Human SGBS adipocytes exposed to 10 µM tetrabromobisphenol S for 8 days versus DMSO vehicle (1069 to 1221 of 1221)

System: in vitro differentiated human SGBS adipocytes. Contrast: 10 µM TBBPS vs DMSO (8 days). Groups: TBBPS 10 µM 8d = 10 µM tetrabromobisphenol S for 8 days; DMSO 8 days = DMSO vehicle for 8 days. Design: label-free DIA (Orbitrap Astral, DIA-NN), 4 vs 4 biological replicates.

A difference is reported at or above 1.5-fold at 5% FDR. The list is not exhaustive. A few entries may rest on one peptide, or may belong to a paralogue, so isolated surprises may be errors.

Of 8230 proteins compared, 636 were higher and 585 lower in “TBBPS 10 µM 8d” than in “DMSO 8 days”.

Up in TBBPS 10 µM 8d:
• Protein-glutamine gamma-glutamyltransferase 2 (TGM2) [P21980]; 1.6×, 4/4 agree
• Zinc finger protein ZPR1 (ZPR1) [O75312]; 1.6×, 4/4 agree
• UbiA prenyltransferase domain-containing protein 1 (UBIAD1) [Q9Y5Z9]; 1.6×, 4/4 agree
• U6 snRNA-associated Sm-like protein LSm1 (LSM1) [O15116]; 1.6×, 4/4 agree
• Serine protease HTRA2, mitochondrial (HTRA2) [O43464]; 1.6×, 4/4 agree
• Heme oxygenase 2 (HMOX2) [P30519]; 1.6×, 4/4 agree
• AMMECR1-like protein (AMMECR1L) [Q6DCA0]; 1.6×, 4/4 agree
• Cytochrome c oxidase assembly factor 6 homolog (COA6) [Q5JTJ3]; 1.6×, 4/4 agree
• Protein max (MAX) [P61244]; 1.6×, 2/2 agree
• Low-density lipoprotein receptor-related protein 5 (LRP5) [O75197]; 1.6×, 4/4 agree
• Motile sperm domain-containing protein 2 (MOSPD2) [Q8NHP6]; 1.6×, 4/4 agree
• Succinate dehydrogenase [ubiquinone] cytochrome b small subunit, mitochondrial (SDHD) [O14521]; 1.6×, 4/4 agree
• Biogenesis of lysosome-related organelles complex 1 subunit 5 (BLOC1S5) [Q8TDH9]; 1.6×, 4/4 agree
• Ubiquitin-like protein ATG12 (ATG12) [O94817]; 1.6×, 4/4 agree
• ORC ubiquitin ligase 1 (OBI1) [Q5W0B1]; 1.6×, 3/3 agree
• Dihydropyrimidinase-related protein 4 (DPYSL4) [O14531]; 1.6×, 4/4 agree
• Prefoldin subunit 1 (PFDN1) [O60925]; 1.6×, 4/4 agree
• Acyl carrier protein, mitochondrial (NDUFAB1) [O14561]; 1.6×, 4/4 agree
• Acidic leucine-rich nuclear phosphoprotein 32 family member A (ANP32A) [P39687]; 1.6×, 4/4 agree
• Peroxisomal ATPase PEX6 (PEX6) [Q13608]; 1.6×, 4/4 agree
• ATP synthase F(0) complex subunit C3, mitochondrial (ATP5MC3) [P48201]; 1.6×, 4/4 agree
• Cytoplasmic polyadenylation element-binding protein 4 (CPEB4) [Q17RY0]; 1.6×, 4/4 agree
• Clathrin light chain A (CLTA) [P09496]; 1.6×, 4/4 agree
• Ubiquitin-conjugating enzyme E2 G2 (UBE2G2) [P60604]; 1.6×, 4/4 agree
• TraB domain-containing protein (TRABD) [Q9H4I3]; 1.6×, 4/4 agree
• Glutaredoxin-1 (GLRX) [P35754]; 1.6×, 4/4 agree
• Cysteine dioxygenase type 1 (CDO1) [Q16878]; 1.6×, 4/4 agree
• TBC1 domain family member 7 (TBC1D7) [Q9P0N9]; 1.6×, 4/4 agree
• Guanine nucleotide-binding protein G(I)/G(S)/G(O) subunit gamma-12 (GNG12) [Q9UBI6]; 1.6×, 4/4 agree
• Mth938 domain-containing protein (AAMDC) [Q9H7C9]; 1.6×, 4/4 agree
• Elongator complex protein 3 (ELP3) [Q9H9T3]; 1.6×, 4/4 agree
• NADH dehydrogenase [ubiquinone] 1 beta subcomplex subunit 1 (NDUFB1) [O75438]; 1.6×, 4/4 agree
• MAP kinase-interacting serine/threonine-protein kinase 2 (MKNK2) [Q9HBH9]; 1.6×, 4/4 agree
• Twisted gastrulation protein homolog 1 (TWSG1) [Q9GZX9]; 1.6×, 4/4 agree
• Protein transport protein Sec61 subunit alpha isoform 2 (SEC61A2) [Q9H9S3]; 1.5×, 4/4 agree
• Mitochondrial import receptor subunit TOM34 (TOMM34) [Q15785]; 1.5×, 4/4 agree
• Beta-klotho (KLB) [Q86Z14]; 1.5×, 4/4 agree
• Ubiquitin-like-conjugating enzyme ATG3 (ATG3) [Q9NT62]; 1.5×, 4/4 agree
• Protein sprouty homolog 1 (SPRY1) [O43609]; 1.5×, 4/4 agree
• Protein SCO1 homolog, mitochondrial (SCO1) [O75880]; 1.5×, 4/4 agree
• ATP synthase peripheral stalk subunit F6, mitochondrial (ATP5PF) [P18859]; 1.5×, 4/4 agree
• Peroxisomal targeting signal 2 receptor (PEX7) [O00628]; 1.5×, 4/4 agree
• E3 ubiquitin-protein ligase RNF5 (RNF5) [Q99942]; 1.5×, 4/4 agree
• Retinol-binding protein 1 (RBP1) [P09455]; 1.5×, 4/4 agree
• Isopentenyl-diphosphate Delta-isomerase 1 (IDI1) [Q13907]; 1.5×, 4/4 agree
• Golgi-resident adenosine 3',5'-bisphosphate 3'-phosphatase (BPNT2) [Q9NX62]; 1.5×, 4/4 agree
• Phosphatidylinositol 4,5-bisphosphate 3-kinase catalytic subunit alpha isoform (PIK3CA) [P42336]; 1.5×, 4/4 agree
• Transcription factor E3 (TFE3) [P19532]; 1.5×, 4/4 agree
• Protein disulfide isomerase CRELD2 (CRELD2) [Q6UXH1]; 1.5×, 4/4 agree
• Four and a half LIM domains protein 1 (FHL1) [Q13642]; 1.5×, 4/4 agree
• tRNA (uracil-5-)-methyltransferase homolog B (TRMT2B) [Q96GJ1]; 1.5×, 4/4 agree
• Type 2 lactosamine alpha-2,3-sialyltransferase (ST3GAL6) [Q9Y274]; 1.5×, 4/4 agree
• Deoxyhypusine synthase (DHPS) [P49366]; 1.5×, 4/4 agree
• Serine/threonine-protein phosphatase 2B catalytic subunit gamma isoform (PPP3CC) [P48454]; 1.5×, 4/4 agree
• ATP synthase peripheral stalk subunit d, mitochondrial (ATP5PD) [O75947]; 1.5×, 4/4 agree
• Isochorismatase domain-containing protein 1 (ISOC1) [Q96CN7]; 1.5×, 4/4 agree
• Tudor-interacting repair regulator protein (NUDT16L1) [Q9BRJ7]; 1.5×, 4/4 agree
• Serine/threonine-protein kinase 17B (STK17B) [O94768]; 1.5×, 4/4 agree
• Tetraspanin-6 (TSPAN6) [O43657]; 1.5×, 4/4 agree
• NADPH--cytochrome P450 reductase (POR) [P16435]; 1.5×, 4/4 agree
• Xylosyltransferase 1 (XYLT1) [Q86Y38]; 1.5×, 4/4 agree
• [Pyruvate dehydrogenase (acetyl-transferring)] kinase isozyme 1, mitochondrial (PDK1) [Q15118]; 1.5×, 4/4 agree
• Prostaglandin F2 receptor negative regulator (PTGFRN) [Q9P2B2]; 1.5×, 4/4 agree
• Low molecular weight phosphotyrosine protein phosphatase (ACP1) [P24666]; 1.5×, 4/4 agree
• Dual specificity protein kinase CLK3 (CLK3) [P49761]; 1.5×, 4/4 agree
• Calcium uptake protein 1, mitochondrial (MICU1) [Q9BPX6]; 1.5×, 4/4 agree
• GMP reductase 1 (GMPR) [P36959]; 1.5×, 4/4 agree
• U3 small nucleolar ribonucleoprotein protein IMP3 (IMP3) [Q9NV31]; 1.5×, 4/4 agree
• Endophilin-B1 (SH3GLB1) [Q9Y371]; 1.5×, 4/4 agree
• Protein FMC1 homolog (FMC1) [Q96HJ9]; 1.5×, 4/4 agree
• WD repeat-containing protein 3 (WDR3) [Q9UNX4]; 1.5×, 4/4 agree
• Dehydrogenase/reductase SDR family member 11 (DHRS11) [Q6UWP2]; 1.5×, 4/4 agree
• N-alpha-acetyltransferase 20 (NAA20) [P61599]; 1.5×, 4/4 agree
• Retinol dehydrogenase 5 (RDH5) [Q92781]; 1.5×, 4/4 agree
• Cysteine sulfinic acid decarboxylase (CSAD) [Q9Y600]; 1.5×, 4/4 agree
• Vacuolar ATPase assembly integral membrane protein VMA21 (VMA21) [Q3ZAQ7]; 1.5×, 4/4 agree
• Major facilitator superfamily domain-containing protein 3 (MFSD3) [Q96ES6]; 1.5×, 4/4 agree
• 7-dehydrocholesterol reductase (DHCR7) [Q9UBM7]; 1.5×, 4/4 agree
• Elongation factor 1-beta (EEF1B2) [P24534]; 1.5×, 4/4 agree
• Protein SON (SON) [P18583]; 1.5×, 4/4 agree
• Threonylcarbamoyl-AMP synthase (YRDC) [Q86U90]; 1.5×, 4/4 agree
• Protein-L-histidine N-pros-methyltransferase (METTL9) [Q9H1A3]; 1.5×, 4/4 agree
• Serine/arginine-rich splicing factor 9 (SRSF9) [Q13242]; 1.5×, 4/4 agree
• Sentrin-specific protease 8 (SENP8) [Q96LD8]; 1.5×, 4/4 agree
• ER membrane protein complex subunit 10 (EMC10) [Q5UCC4]; 1.5×, 4/4 agree
• Creatine kinase U-type, mitochondrial (CKMT1A) [P12532]; 1.5×, 4/4 agree
• Galectin-8 (LGALS8) [O00214]; 1.5×, 4/4 agree
• Dimethyladenosine transferase 2, mitochondrial (TFB2M) [Q9H5Q4]; 1.5×, 4/4 agree
• Sulfiredoxin-1 (SRXN1) [Q9BYN0]; 1.5×, 4/4 agree
• Neugrin (NGRN) [Q9NPE2]; 1.5×, 4/4 agree
• Angio-associated migratory cell protein (AAMP) [Q13685]; 1.5×, 4/4 agree
• G patch domain-containing protein 11 (GPATCH11) [Q8N954]; 1.5×, 4/4 agree
• Protein disulfide isomerase CRELD1 (CRELD1) [Q96HD1]; 1.5×, 4/4 agree
• NAD-dependent protein deacetylase sirtuin-3, mitochondrial (SIRT3) [Q9NTG7]; 1.5×, 4/4 agree
• CUGBP Elav-like family member 1 (CELF1) [Q92879]; 1.5×, 4/4 agree
• Thioredoxin-like protein 4A (TXNL4A) [P83876]; 1.5×, 4/4 agree
• Tetraspanin-15 (TSPAN15) [O95858]; 1.5×, 4/4 agree
• Methyltransferase-like 26 (METTL26) [Q96S19]; 1.5×, 4/4 agree
• Polyribonucleotide 5'-hydroxyl-kinase Clp1 (CLP1) [Q92989]; 1.5×, 4/4 agree
• Transmembrane protein 131-like (TMEM131L) [A2VDJ0]; 1.5×, 4/4 agree
• Protein S100-A16 (S100A16) [Q96FQ6]; 1.5×, 4/4 agree

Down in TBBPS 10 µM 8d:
• Cell migration-inducing and hyaluronan-binding protein (CEMIP) [Q8WUJ3]; 1.5×, 4/4 agree
• Plastin-1 (PLS1) [Q14651]; 1.5×, 4/4 agree
• High mobility group protein HMGI-C (HMGA2) [P52926]; 1.5×, 4/4 agree
• Interferon-induced protein with tetratricopeptide repeats 5 (IFIT5) [Q13325]; 1.5×, 4/4 agree
• Major vault protein (MVP) [Q14764]; 1.5×, 4/4 agree
• CAP-Gly domain-containing linker protein 2 (CLIP2) [Q9UDT6]; 1.5×, 4/4 agree
• Dermatopontin (DPT) [Q07507]; 1.5×, 4/4 agree
• CAP-Gly domain-containing linker protein 4 (CLIP4) [Q8N3C7]; 1.5×, 4/4 agree
• ADP-ribosylation factor-like protein 8B (ARL8B) [Q9NVJ2]; 1.5×, 4/4 agree
• Three-prime repair exonuclease 1 (TREX1) [Q9NSU2]; 1.5×, 4/4 agree
• Diphosphoinositol polyphosphate phosphohydrolase 1 (NUDT3) [O95989]; 1.5×, 4/4 agree
• Nuclear factor 1 A-type (NFIA) [Q12857]; 1.5×, 4/4 agree
• Syntaxin-3 (STX3) [Q13277]; 1.5×, 4/4 agree
• Ribosomal protein uL24-like (RPL26L1) [Q9UNX3]; 1.5×, 4/4 agree
• Nuclear factor 1 C-type (NFIC) [P08651]; 1.5×, 4/4 agree
• Ankycorbin (RAI14) [Q9P0K7]; 1.5×, 4/4 agree
• Peptidyl-prolyl cis-trans isomerase C (PPIC) [P45877]; 1.5×, 4/4 agree
• MAP kinase-activated protein kinase 5 (MAPKAPK5) [Q8IW41]; 1.5×, 2/2 agree
• Small vasohibin-binding protein (SVBP) [Q8N300]; 1.5×, 4/4 agree
• Myosin phosphatase Rho-interacting protein (MPRIP) [Q6WCQ1]; 1.5×, 4/4 agree
• Interferon-induced transmembrane protein 3 (IFITM3) [Q01628]; 1.5×, 4/4 agree
• Endonuclease/exonuclease/phosphatase family domain-containing protein 1 (EEPD1) [Q7L9B9]; 1.5×, 4/4 agree
• Tenascin (TNC) [P24821]; 1.5×, 4/4 agree
• Neuropilin-1 (NRP1) [O14786]; 1.5×, 4/4 agree
• Filamin-C (FLNC) [Q14315]; 1.5×, 4/4 agree
• Polypeptide N-acetylgalactosaminyltransferase 10 (GALNT10) [Q86SR1]; 1.5×, 4/4 agree
• Leucine-rich repeats and immunoglobulin-like domains protein 1 (LRIG1) [Q96JA1]; 1.5×, 4/4 agree
• Mas-related G-protein coupled receptor member F (MRGPRF) [Q96AM1]; 1.5×, 4/4 agree
• DNA replication licensing factor MCM3 (MCM3) [P25205]; 1.5×, 4/4 agree
• Long-chain-fatty-acid--CoA ligase 5 (ACSL5) [Q9ULC5]; 1.5×, 4/4 agree
• Thy-1 membrane glycoprotein (THY1) [P04216]; 1.5×, 4/4 agree
• Rho guanine nucleotide exchange factor 37 (ARHGEF37) [A1IGU5]; 1.5×, 4/4 agree
• Galactokinase (GALK1) [P51570]; 1.5×, 4/4 agree
• PDZ and LIM domain protein 7 (PDLIM7) [Q9NR12]; 1.5×, 4/4 agree
• E3 ubiquitin-protein ligase KCMF1 (KCMF1) [Q9P0J7]; 1.5×, 4/4 agree
• Endoplasmic reticulum protein SC65 (P3H4) [Q92791]; 1.5×, 4/4 agree
• Nectin-2 (NECTIN2) [Q92692]; 1.5×, 4/4 agree
• Histone-binding protein RBBP4 (RBBP4) [Q09028]; 1.5×, 4/4 agree
• Very large A-kinase anchor protein (CRYBG3) [Q68DQ2]; 1.5×, 4/4 agree
• Golgi apparatus protein 1 (GLG1) [Q92896]; 1.5×, 4/4 agree
• Adenylate cyclase type 6 (ADCY6) [O43306]; 1.5×, 4/4 agree
• Bifunctional 3'-phosphoadenosine 5'-phosphosulfate synthase 1 (PAPSS1) [O43252]; 1.5×, 4/4 agree
• Neurogenic locus notch homolog protein 2 (NOTCH2) [Q04721]; 1.5×, 4/4 agree
• Mitogen-activated protein kinase kinase kinase kinase 4 (MAP4K4) [O95819]; 1.5×, 4/4 agree
• DNA damage-regulated autophagy modulator protein 2 (DRAM2) [Q6UX65]; 1.5×, 4/4 agree
• Collagen alpha-3(VI) chain (COL6A3) [P12111]; 1.5×, 4/4 agree
• Probable glutathione peroxidase 8 (GPX8) [Q8TED1]; 1.5×, 4/4 agree
• Protein phosphatase 1 regulatory subunit 12B (PPP1R12B) [O60237]; 1.5×, 4/4 agree
• Glycosyltransferase 8 domain-containing protein 1 (GLT8D1) [Q68CQ7]; 1.5×, 4/4 agree
• Arf-GAP domain and FG repeat-containing protein 2 (AGFG2) [O95081]; 1.5×, 4/4 agree
• Leucine zipper protein 1 (LUZP1) [Q86V48]; 1.5×, 4/4 agree
• Nicotinamide N-methyltransferase (NNMT) [P40261]; 1.5×, 4/4 agree